## BT_1998, Anaerobic ribonucleoside-triphosphate reductase in Bacteroides thetaiotaomicron

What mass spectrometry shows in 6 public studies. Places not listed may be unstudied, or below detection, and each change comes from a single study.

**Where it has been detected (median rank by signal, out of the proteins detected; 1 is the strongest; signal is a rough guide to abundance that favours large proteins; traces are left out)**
* cultured cells (Bacteroides thetaiotaomicron with Agathobacter rectalis) — no. 53 of 2000 (1 study)
* cultured cells — no. 150 of 1900 (4 studies, 41 to 390)

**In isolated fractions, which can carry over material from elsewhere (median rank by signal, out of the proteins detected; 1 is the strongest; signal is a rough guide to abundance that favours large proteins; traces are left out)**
* cultured cells, membranes — no. 22 of 3200 (1 study)

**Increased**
* rokA deletion in ppGpp0 background vs ppGpp0 alone, in whole cells of Bacteroides thetaiotaomicron VPI-5482: 2.3x (n=6)

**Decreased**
* egg-white protein vs glucose as sole carbon source, in Bacteroides thetaiotaomicron VPI-5482 cultures in minimal medium: 4.2x (n=3)
* mucin vs glucose as sole carbon source, in Bacteroides thetaiotaomicron VPI-5482 cultures in minimal medium: 3.1x (n=3)
* soy protein vs glucose as sole carbon source, in Bacteroides thetaiotaomicron VPI-5482 cultures in minimal medium: 3.7x (n=3)
* egg-white protein vs yeast protein as sole carbon source, in Bacteroides thetaiotaomicron VPI-5482 cultures in minimal medium: 3.3x (n=4)

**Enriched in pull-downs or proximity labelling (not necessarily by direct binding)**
* B12-ABP probe vs unlabeled vitamin B12, both clicked with biotin-azide, in streptavidin enrichment from Bacteroides thetaiotaomicron cells grown in minimal medium: 12x (n=4)